Title: XP_020955330.1 – serpin A3-8 in Sus scrofa

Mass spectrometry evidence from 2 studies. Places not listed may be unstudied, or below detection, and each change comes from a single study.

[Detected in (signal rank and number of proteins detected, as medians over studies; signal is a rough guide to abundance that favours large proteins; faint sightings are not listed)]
- mandibular alveolar bone: #230 of 400 (1 study)
- maxillary alveolar bone: #280 of 430 (1 study)
- skeletal muscle: #660 of 2100 (1 study)
- skeletal muscle (thigh): #650 of 1700 (1 study)